Protein content of human frontal white matter from control brains (1 to 234 of 1406)

Subcortical white matter under the frontal cortex was taken at autopsy from people without a tauopathy, who served as controls in a study of globular glial tauopathy. Whole tissue was dissolved in urea and thiourea, digested with trypsin and quantified with isobaric iTRAQ tags.

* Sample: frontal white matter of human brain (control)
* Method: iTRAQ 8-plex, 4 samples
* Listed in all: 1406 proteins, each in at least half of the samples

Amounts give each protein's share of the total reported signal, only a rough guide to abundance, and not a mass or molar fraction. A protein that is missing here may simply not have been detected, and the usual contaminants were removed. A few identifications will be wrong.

| symbol | accession | protein name | share (%) |
| --- | --- | --- | --- |
| GFAP | P14136 | Glial fibrillary acidic protein | 5.1 |
| ACTB | P60709 | Actin, cytoplasmic 1 | 3.5 |
| TUBA1A | Q71U36 | Tubulin alpha-1A chain | 3.1 |
| NEFM | P07197 | Neurofilament medium polypeptide | 2.2 |
| HBA1 | P69905 | Hemoglobin subunit alpha | 2.1 |
| SPTAN1 | A0A0D9SGF6 | Spectrin alpha chain, non-erythrocytic 1 | 2.1 |
| NEFL | P07196 | Neurofilament light polypeptide | 2 |
| TUBB4B | P68371 | Tubulin beta-4B chain | 1.6 |
| CNP | P09543 | 2',3'-cyclic-nucleotide 3'-phosphodiesterase | 1.4 |
| ALDOA | P04075 | Fructose-bisphosphate aldolase A | 1.3 |
| GAPDH | P04406 | Glyceraldehyde-3-phosphate dehydrogenase | 1.2 |
| DPYSL2 | Q16555 | Dihydropyrimidinase-related protein 2 | 1.2 |
| SPTBN1 | Q01082 | Spectrin beta chain, non-erythrocytic 1 | 1.1 |
| CKB | P12277 | Creatine kinase B-type | 1.1 |
| PKM | P14618 | Pyruvate kinase PKM | 1.1 |
| ALB | P02768 | Albumin | 1.1 |
| HSPA8 | P11142 | Heat shock cognate 71 kDa protein | 1.1 |
| PLEC | Q15149 | Plectin | 0.99 |
| ENO1 | P06733 | Alpha-enolase | 0.9 |
| INA | Q16352 | Alpha-internexin | 0.8 |
| YWHAE | P62258 | 14-3-3 protein epsilon | 0.77 |
| VCAN | P13611 | Versican core protein | 0.76 |
| HBB | P68871 | Hemoglobin subunit beta | 0.66 |
| MAP1B | P46821 | Microtubule-associated protein 1B | 0.61 |
| ATP5F1A | P25705 | ATP synthase F(1) complex subunit alpha, mitochondrial | 0.58 |
| CALM3/CALM2/CALM1 | P0DP25 | Calmodulin-3 | 0.58 |
| PGK1 | P00558 | Phosphoglycerate kinase 1 | 0.58 |
| PRDX1 | Q06830 | Peroxiredoxin-1 | 0.55 |
| GNAO1 | P09471 | Guanine nucleotide-binding protein G(o) subunit alpha | 0.54 |
| STXBP1 | P61764 | Syntaxin-binding protein 1 | 0.54 |
| NEFH | P12036 | Neurofilament heavy polypeptide | 0.53 |
| H2AC25/H2AC11/H2AC6/… | Q7L7L0 | Histone H2A type 3 | 0.53 |
| MBP | P02686 | Myelin basic protein | 0.52 |
| PEBP1 | P30086 | Phosphatidylethanolamine-binding protein 1 | 0.51 |
| TPI1 | P60174 | Triosephosphate isomerase | 0.5 |
| ATP5F1B | P06576 | ATP synthase F(1) complex subunit beta, mitochondrial | 0.49 |
| ATP1A1 | P05023 | Sodium/potassium-transporting ATPase subunit alpha-1 | 0.49 |
| LDHB | P07195 | L-lactate dehydrogenase B chain | 0.49 |
| UCHL1 | P09936 | Ubiquitin carboxyl-terminal hydrolase isozyme L1 | 0.48 |
| GLUD1 | P00367 | Glutamate dehydrogenase 1, mitochondrial | 0.47 |
| NSF | P46459 | Vesicle-fusing ATPase | 0.47 |
| YWHAZ | P63104 | 14-3-3 protein zeta/delta | 0.46 |
| NCAM1 | P13591 | Neural cell adhesion molecule 1 | 0.46 |
| MDH2 | P40926 | Malate dehydrogenase, mitochondrial | 0.44 |
| CRYAB | P02511 | Alpha-crystallin B chain | 0.44 |
| VIM | P08670 | Vimentin | 0.44 |
| CLTC | Q00610 | Clathrin heavy chain 1 | 0.42 |
| HK1 | P19367 | Hexokinase-1 | 0.42 |
| CFL1 | P23528 | Cofilin-1 | 0.42 |
| ALDOC | P09972 | Fructose-bisphosphate aldolase C | 0.41 |
| HSP90AA1 | P07900 | Heat shock protein HSP 90-alpha | 0.4 |
| MDH1 | P40925 | Malate dehydrogenase, cytoplasmic | 0.38 |
| HAPLN2 | Q9GZV7 | Hyaluronan and proteoglycan link protein 2 | 0.34 |
| CBR1 | P16152 | Carbonyl reductase [NADPH] 1 | 0.34 |
| DNM1 | Q05193 | Dynamin-1 | 0.34 |
| SNCA | P37840 | Alpha-synuclein | 0.34 |
| TUBB4A | P04350 | Tubulin beta-4A chain | 0.33 |
| CAMK2A | Q9UQM7 | Calcium/calmodulin-dependent protein kinase type II subunit alpha | 0.33 |
| TUBA4A | P68366 | Tubulin alpha-4A chain | 0.33 |
| PPIA | P62937 | Peptidyl-prolyl cis-trans isomerase A | 0.31 |
| PRDX6 | P30041 | Peroxiredoxin-6 | 0.31 |
| GNB1 | P62873 | Guanine nucleotide-binding protein G(I)/G(S)/G(T) subunit beta-1 | 0.3 |
| GPI | P06744 | Glucose-6-phosphate isomerase | 0.3 |
| BASP1 | P80723 | Brain acid soluble protein 1 | 0.3 |
| PLP1 | P60201 | Myelin proteolipid protein | 0.29 |
| DYNC1H1 | Q14204 | Cytoplasmic dynein 1 heavy chain 1 | 0.29 |
| PGAM1 | P18669 | Phosphoglycerate mutase 1 | 0.29 |
| MAP2 | P11137 | Microtubule-associated protein 2 | 0.29 |
| ATP1B1 | P05026 | Sodium/potassium-transporting ATPase subunit beta-1 | 0.29 |
| YWHAG | P61981 | 14-3-3 protein gamma | 0.28 |
| ANXA6 | P08133 | Annexin A6 | 0.28 |
| STMN1 | P16949 | Stathmin | 0.28 |
| PRDX2 | P32119 | Peroxiredoxin-2 | 0.28 |
| GDI2 | P50395 | Rab GDP dissociation inhibitor beta | 0.27 |
| HSPA1B/HSPA1A | P0DMV9 | Heat shock 70 kDa protein 1B | 0.27 |
| ANXA5 | P08758 | Annexin A5 | 0.27 |
| GSN | P06396 | Gelsolin | 0.27 |
| TPPP | O94811 | Tubulin polymerization-promoting protein | 0.26 |
| ATP6V1A | P38606 | V-type proton ATPase catalytic subunit A | 0.26 |
| ATP1A2 | P50993 | Sodium/potassium-transporting ATPase subunit alpha-2 | 0.26 |
| TPM3 | P06753 | Tropomyosin alpha-3 chain | 0.25 |
| ATP6V1B2 | P21281 | V-type proton ATPase subunit B, brain isoform | 0.25 |
| PARK7 | Q99497 | Parkinson disease protein 7 | 0.24 |
| DDAH1 | O94760 | N(G),N(G)-dimethylarginine dimethylaminohydrolase 1 | 0.24 |
| GDI1 | P31150 | Rab GDP dissociation inhibitor alpha | 0.24 |
| ATP1A3 | P13637 | Sodium/potassium-transporting ATPase subunit alpha-3 | 0.24 |
| TUBB2A | Q13885 | Tubulin beta-2A chain | 0.24 |
| UBC | P0CG48 | Polyubiquitin-C | 0.24 |
| HSPD1 | P10809 | 60 kDa heat shock protein, mitochondrial | 0.23 |
| TKT | P29401 | Transketolase | 0.23 |
| ENO2 | P09104 | Gamma-enolase | 0.23 |
| TNR | Q92752 | Tenascin-R | 0.23 |
| CNTN1 | Q12860 | Contactin-1 | 0.23 |
| QDPR | P09417 | Dihydropteridine reductase | 0.23 |
| SYN1 | P17600 | Synapsin-1 | 0.21 |
| ANK2 | Q01484 | Ankyrin-2 | 0.21 |
| EPB41L3 | Q9Y2J2 | Band 4.1-like protein 3 | 0.2 |
| VDAC1 | P21796 | Non-selective voltage-gated ion channel VDAC1 | 0.19 |
| ALDH6A1 | Q02252 | Methylmalonate-semialdehyde/malonate-semialdehyde dehydrogenase [acylating], mitochondrial | 0.19 |
| AMPH | P49418 | Amphiphysin | 0.19 |
| ALDH2 | P05091 | Aldehyde dehydrogenase, mitochondrial | 0.19 |
| HSPA12A | O43301 | Heat shock 70 kDa protein 12A | 0.19 |
| H2BC14/H2BC15/H2BC9/… | Q99879 | Histone H2B type 1-M | 0.19 |
| SYT1 | P21579 | Synaptotagmin-1 | 0.18 |
| SNAP25 | P60880 | Synaptosomal-associated protein 25 | 0.18 |
| GOT2 | P00505 | Aspartate aminotransferase, mitochondrial | 0.18 |
| NFASC | O94856 | Neurofascin | 0.18 |
| SNCG | O76070 | Gamma-synuclein | 0.18 |
| EZR | P15311 | Ezrin | 0.18 |
| CAP1 | Q01518 | Adenylyl cyclase-associated protein 1 | 0.17 |
| HSP90AB1 | P08238 | Heat shock protein HSP 90-beta | 0.17 |
| UBA1 | P22314 | Ubiquitin-like modifier-activating enzyme 1 | 0.17 |
| HSPA2 | P54652 | Heat shock-related 70 kDa protein 2 | 0.17 |
| PYGB | P11216 | Glycogen phosphorylase, brain form | 0.17 |
| HSPE1 | P61604 | 10 kDa heat shock protein, mitochondrial | 0.17 |
| ACO2 | Q99798 | Aconitate hydratase, mitochondrial | 0.17 |
| BCAN | Q96GW7 | Brevican core protein | 0.16 |
| IDH2 | P48735 | Isocitrate dehydrogenase [NADP], mitochondrial | 0.16 |
| PACSIN1 | Q9BY11 | Protein kinase C and casein kinase substrate in neurons protein 1 | 0.16 |
| MAPT | P10636 | Microtubule-associated protein tau | 0.16 |
| TF | P02787 | Serotransferrin | 0.16 |
| STX1B | P61266 | Syntaxin-1B | 0.16 |
| CA2 | P00918 | Carbonic anhydrase 2 | 0.16 |
| EEF1A1P5/EEF1A1 | Q5VTE0 | Putative elongation factor 1-alpha-like 3 | 0.16 |
| SIRT2 | Q8IXJ6 | NAD-dependent protein deacetylase sirtuin-2 | 0.16 |
| MIF | P14174 | Macrophage migration inhibitory factor | 0.15 |
| PALM | O75781 | Paralemmin-1 | 0.15 |
| CS | O75390 | Citrate synthase, mitochondrial | 0.15 |
| MAPK1 | P28482 | Mitogen-activated protein kinase 1 | 0.15 |
| AK1 | P00568 | Adenylate kinase isoenzyme 1 | 0.15 |
| PSAT1 | Q9Y617 | Phosphoserine aminotransferase | 0.15 |
| VSNL1 | P62760 | Visinin-like protein 1 | 0.15 |
| LDHA | P00338 | L-lactate dehydrogenase A chain | 0.15 |
| CALR | P27797 | Calreticulin | 0.14 |
| IGSF8 | Q969P0 | Immunoglobulin superfamily member 8 | 0.14 |
| PPP2R1A | P30153 | Serine/threonine-protein phosphatase 2A 65 kDa regulatory subunit A alpha isoform | 0.14 |
| SEPTIN7 | Q16181 | Septin-7 | 0.14 |
| PMP2 | P02689 | Myelin P2 protein | 0.14 |
| NME1/NME2 | P15531 | Nucleoside diphosphate kinase A | 0.14 |
| GOT1 | P17174 | Aspartate aminotransferase, cytoplasmic | 0.14 |
| PHGDH | O43175 | D-3-phosphoglycerate dehydrogenase | 0.13 |
| SEPTIN5 | Q99719 | Septin-5 | 0.13 |
| SLC25A6 | P12236 | ADP/ATP translocase 3 | 0.13 |
| PRDX5 | P30044 | Peroxiredoxin-5, mitochondrial | 0.13 |
| HINT1 | P49773 | Adenosine 5'-monophosphoramidase HINT1 | 0.13 |
| FTH1 | P02794 | Ferritin heavy chain | 0.13 |
| CNDP2 | Q96KP4 | Cytosolic non-specific dipeptidase | 0.13 |
| SH3GL2 | Q99962 | Endophilin-A1 | 0.13 |
| TUBB3 | A0A0B4J269 |  | 0.13 |
| CRMP1 | Q14194 | Dihydropyrimidinase-related protein 1 | 0.13 |
| ATP5PO | P48047 | ATP synthase peripheral stalk subunit OSCP, mitochondrial | 0.13 |
| CCT2 | P78371 | T-complex protein 1 subunit beta | 0.13 |
| PTPRZ1 | P23471 | Receptor-type tyrosine-protein phosphatase zeta | 0.13 |
| THY1 | P04216 | Thy-1 membrane glycoprotein | 0.13 |
| TMOD2 | Q9NZR1 | Tropomodulin-2 | 0.13 |
| CKMT1A | P12532 | Creatine kinase U-type, mitochondrial | 0.13 |
| SCRN1 | Q12765 | Secernin-1 | 0.13 |
| VDAC2 | P45880 | Non-selective voltage-gated ion channel VDAC2 | 0.12 |
| HNRNPA2B1 | P22626 | Heterogeneous nuclear ribonucleoproteins A2/B1 | 0.12 |
| HADHB | P55084 | Trifunctional enzyme subunit beta, mitochondrial | 0.12 |
| AP2A2 | O94973 | AP-2 complex subunit alpha-2 | 0.12 |
| TALDO1 | P37837 | Transaldolase | 0.12 |
| FSCN1 | Q16658 | Fascin | 0.12 |
| LMNA | P02545 | Prelamin-A/C | 0.12 |
| FTL | P02792 | Ferritin light chain | 0.12 |
| SOD1 | P00441 | Superoxide dismutase [Cu-Zn] | 0.12 |
| HNRNPU | Q00839 | Heterogeneous nuclear ribonucleoprotein U | 0.12 |
| ACTC1/ACTG2/ACTA1/… | P68032 | Actin, alpha cardiac muscle 1 | 0.11 |
| GSTP1 | P09211 | Glutathione S-transferase P | 0.11 |
| TUFM | P49411 | Elongation factor Tu, mitochondrial | 0.11 |
| DBI | P07108 | Acyl-CoA-binding protein | 0.11 |
| CRYM | Q14894 | Ketimine reductase mu-crystallin | 0.11 |
| HSPA9 | P38646 | Stress-70 protein, mitochondrial | 0.11 |
| DPYSL3 | Q14195 | Dihydropyrimidinase-related protein 3 | 0.11 |
| ALDH7A1 | P49419 | Alpha-aminoadipic semialdehyde dehydrogenase | 0.11 |
| ATP6V0A1 | Q93050 | V-type proton ATPase 116 kDa subunit a 1 | 0.11 |
| MAP1A | P78559 | Microtubule-associated protein 1A | 0.11 |
| CTSD | P07339 | Cathepsin D | 0.11 |
| PHB1 | P35232 | Prohibitin 1 | 0.11 |
| GLO1 | Q04760 | Lactoylglutathione lyase | 0.11 |
| SEPTIN3 | Q9UH03 | Neuronal-specific septin-3 | 0.1 |
| GLUL | P15104 | Glutamine synthetase | 0.1 |
| SNCB | Q16143 | Beta-synuclein | 0.1 |
| VCP | P55072 | Transitional endoplasmic reticulum ATPase | 0.1 |
| RAB3A | P20336 | Ras-related protein Rab-3A | 0.1 |
| TAGLN3 | Q9UI15 | Transgelin-3 | 0.1 |
| ALDH9A1 | P49189 | 4-trimethylaminobutyraldehyde dehydrogenase | 0.1 |
| ATP5F1C | P36542 | ATP synthase F(1) complex subunit gamma, mitochondrial | 0.1 |
| HSPA4 | P34932 | Heat shock 70 kDa protein 4 | 0.099 |
| PCMT1 | P22061 | Protein-L-isoaspartate(D-aspartate) O-methyltransferase | 0.098 |
| NAPB | Q9H115 | Beta-soluble NSF attachment protein | 0.097 |
| NPEPPS | P55786 | Puromycin-sensitive aminopeptidase | 0.097 |
| ADD1 | P35611 | Alpha-adducin | 0.097 |
| TUBB | P07437 | Tubulin beta chain | 0.095 |
| DNM1L | O00429 | Dynamin-1-like protein | 0.095 |
| TXN | P10599 | Thioredoxin | 0.095 |
| SYN2 | Q92777 | Synapsin-2 | 0.094 |
| ACOT7 | O00154 | Cytosolic acyl coenzyme A thioester hydrolase | 0.094 |
| OXR1 | Q8N573 | Oxidation resistance protein 1 | 0.093 |
| ST13/ST13P4/ST13P5 | P50502 | Hsc70-interacting protein | 0.093 |
| PADI2 | Q9Y2J8 | Protein-arginine deiminase type-2 | 0.092 |
| GNB2 | P62879 | Guanine nucleotide-binding protein G(I)/G(S)/G(T) subunit beta-2 | 0.092 |
| ACYP2 | P14621 | Acylphosphatase-2 | 0.09 |
| STX1A | Q16623 | Syntaxin-1A | 0.09 |
| BIN1 | O00499 | Myc box-dependent-interacting protein 1 | 0.09 |
| ATP5ME | P56385 | ATP synthase F(0) complex subunit e, mitochondrial | 0.09 |
| CCT8 | P50990 | T-complex protein 1 subunit theta | 0.089 |
| HP/HPR | P00738 | Haptoglobin | 0.089 |
| PSAP | P07602 | Prosaposin | 0.088 |
| GDA | Q9Y2T3 | Guanine deaminase | 0.088 |
| HSPH1 | Q92598 | Heat shock protein 105 kDa | 0.088 |
| COX5A | P20674 | Cytochrome c oxidase subunit 5A, mitochondrial | 0.088 |
| AKR1B1 | P15121 | Aldo-keto reductase family 1 member B1 | 0.087 |
| CYCS | P99999 | Cytochrome c | 0.087 |
| HSPA5 | P11021 | Endoplasmic reticulum chaperone BiP | 0.087 |
| PFKM | P08237 | ATP-dependent 6-phosphofructokinase, muscle type | 0.086 |
| HADHA | P40939 | Trifunctional enzyme subunit alpha, mitochondrial | 0.086 |
| HSPB1 | P04792 | Heat shock protein beta-1 | 0.085 |
| PFKP | Q01813 | ATP-dependent 6-phosphofructokinase, platelet type | 0.085 |
| AARS1 | P49588 | Alanine--tRNA ligase, cytoplasmic | 0.085 |
| SELENBP1 | Q13228 | Methanethiol oxidase | 0.084 |
| DLD | P09622 | Dihydrolipoyl dehydrogenase, mitochondrial | 0.084 |
| ATP6V1E1 | P36543 | V-type proton ATPase subunit E 1 | 0.084 |
| AP2B1 | P63010 | AP-2 complex subunit beta | 0.083 |
| SERPINA1 | P01009 | Alpha-1-antitrypsin | 0.083 |
| ARF1/ARF3 | P84077 | ADP-ribosylation factor 1 | 0.083 |
| HPRT1 | P00492 | Hypoxanthine-guanine phosphoribosyltransferase | 0.082 |
| PFN1 | P07737 | Profilin-1 | 0.082 |
| RAC1/RAC3/RAC2 | P63000 | Ras-related C3 botulinum toxin substrate 1 | 0.082 |
| CAMK2B | Q13554 | Calcium/calmodulin-dependent protein kinase type II subunit beta | 0.081 |
| COTL1 | Q14019 | Coactosin-like protein | 0.081 |
| DSTN | P60981 | Destrin | 0.08 |
| CCT6A | P40227 | T-complex protein 1 subunit zeta | 0.08 |
| A2M | P01023 | Alpha-2-macroglobulin | 0.08 |

GFAP leads the list, and neurofilaments, alpha-internexin, the myelin proteins CNP and MBP, and alpha-crystallin B are prominent, as expected for tissue made of axons, astrocytes and oligodendrocytes. Hemoglobin and albumin come from blood retained in the tissue.